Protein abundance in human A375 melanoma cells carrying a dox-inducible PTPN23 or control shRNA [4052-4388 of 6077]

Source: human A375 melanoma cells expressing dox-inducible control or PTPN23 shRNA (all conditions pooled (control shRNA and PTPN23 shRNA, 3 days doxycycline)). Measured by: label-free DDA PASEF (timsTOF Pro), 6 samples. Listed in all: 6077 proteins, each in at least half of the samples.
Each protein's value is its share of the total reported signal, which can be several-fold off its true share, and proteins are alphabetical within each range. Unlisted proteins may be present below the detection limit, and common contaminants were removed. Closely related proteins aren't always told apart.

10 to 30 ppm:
• ABHD13
• ACBD5
• ACOT8
• ACSS2
• AFF4
• AKR1A1
• ALG10
• ALKBH2
• AMOTL1
• ANAPC2
• ANKH
• ANO6
• AP1G2
• AP1S2
• APOL2
• APOOL
• APP
• ARHGEF11
• ARHGEF12
• ARL14EP
• ARL2
• ARMH3
• ATG12
• ATG9A
• ATP2C1
• ATXN3
• ATXN7L3B
• B4GALT1
• BAIAP2L1
• BAK1
• BBX
• BIRC5
• BNIP1
• BNIP2
• BOLA3
• BRD7
• C11orf54
• C5orf24
• CARD19
• CCDC12
• CCDC134
• CCDC137
• CCNC
• CCNL1
• CD276
• CDC45
• CDS2
• CETN3
• CHCHD1
• CLCN3
• CLCN7
• CNPY3
• CNPY4
• COL12A1
• COL6A1
• COPS7B
• COQ7
• CRACR2A
• CTAG1A
• CTSL
• CUTC
• CYB5R2
• DAPK3
• DAXX
• DHRS7B
• DHX40
• DIAPH2
• DNAAF10
• DNAJC17
• DNTTIP1
• DPH5
• DPY19L1
• DSN1
• DUSP4
• ECSIT
• ELOVL5
• ENDOD1
• EPB41
• ERCC1
• ERCC2
• ERLIN1
• ERMP1
• ESPL1
• ETNK1
• FAIM
• FCHO2
• FDX1
• FGD4
• FMNL3
• FNTA
• FZD6
• GCA
• GINS1
• GLE1
• GLMN
• GLTP
• GMNN
• GOLM2
• GOLPH3L
• GPT2
• HAUS5
• HEBP2
• HIRIP3
• HS1BP3
• HSCB
• HSPA13
• IFT22
• INPP4B
• INPP5K
• KCTD5
• KDELR2
• KIFAP3
• LAMTOR5
• LEMD2
• LMAN2L
• LNPK
• LOXL3
• LPP
• LYRM7
• LYSMD2
• MAEA
• MAP3K20
• MARCHF5
• MARCKSL1
• MCCC1
• MCU
• MED16
• MED18
• MED6
• MIDEAS
• MMAB
• MORC3
• MRPL1
• MRPL18
• MRPL21
• MRPL33
• MRPS12
• MRPS30
• MSRA
• MTIF2
• NAA20
• NAA35
• NCKIPSD
• NDUFB7
• NECAP1
• NFIX
• NHSL1
• NIPBL
• NOL12
• NOP9
• NQO2
• NT5E
• NUDT4B
• ORC5
• OSBPL10
• OTULIN
• PDE4DIP
• PDF
• PDPK1
• PFKFB3
• PFKFB4
• PHF23
• PHF8
• PHLDA2
• PIGS
• PIGU
• PIK3R1
• PLEKHO2
• PLXNA1
• PM20D2
• POLR2D
• POP4
• PREPL
• PRNP
• PRPF39
• PTPN14
• PYGM
• Q6ZSR9 – Uncharacterized protein FLJ45252
• RAB22A
• RAB43
• RANBP6
• RBBP9
• RBM45
• RDH14
• REPIN1
• RMND5A
• RNASEH2B
• RPAIN
• RPS6KA5
• RRM2B
• RRN3
• RUNX1
• SATB2
• SCAF1
• SCRN2
• SEMA7A
• SEPHS2
• SLC25A32
• SLC5A3
• SMAD5
• SMG7
• SMURF2
• SOX5
• SP1
• SPRY2
• SREK1
• SRSF4
• SSX2
• STIM2
• STK26
• SYVN1
• TADA3
• TAF6
• TAF7
• TAMM41
• TAP2
• TAPBP
• TBC1D10B
• TBC1D9B
• TCIRG1
• TEAD4
• TIA1
• TIMM9
• TIMP1
• TMEM106B
• TMEM11
• TMEM131
• TMEM201
• TMEM209
• TMEM97
• TNC
• TPMT
• TPP1
• TRAF1
• TRAPPC6B
• TRIM26
• TRIM47
• TTF2
• TUBGCP4
• TUT1
• UQCC1
• URI1
• USP48
• VPS50
• VTI1B
• WAC
• WIZ
• WRAP53
• XIAP
• YIF1B
• ZBTB11
• ZDHHC20
• ZNF217
• ZNF330
• ZNF346
• ZNF800

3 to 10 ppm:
• ABHD17B
• ACAD8
• ANKZF1
• ARHGAP4
• ATG4B
• ATG5
• ATP13A3
• BIRC2
• BORCS7
• CALB1
• CAMSAP1
• CARMIL1
• CEP85
• CIAO2A
• CNOT4
• COX11
• EDRF1
• EPM2AIP1
• ERCC3
• ESRRA
• FBXW11
• FIRRM
• GFM2
• GGA2
• GLCE
• HOMER3
• HSDL1
• ISCU
• KAT5
• KNL1
• LEMD3
• MARS2
• MIOS
• MMUT
• MPC2
• MRPS18A
• NOP10
• NOPCHAP1
• NUF2
• NUFIP1
• ORC4
• ORMDL3
• OSBPL2
• PDIA5
• PGGT1B
• PIGG
• PPT2
• PRAME
• PTCD1
• PTGR1
• RAD1
• RANBP9
• RCN3
• RECQL5
• REEP4
• RILPL2
• RPP40
• SCAMP4
• SEPTIN6
• SHOC2
• SNF8
• SNX7
• STX8
• SV2A
• TAF15
• TAF5
• THG1L
• TIMM29
• TMEM115
• TMEM223
• TSC22D2
• TTYH3
• TUT7
• UBE2G2
• USE1
• UVRAG
• VAV2
• VPS39
• WDR45B
• WIPF2
• ZDHHC5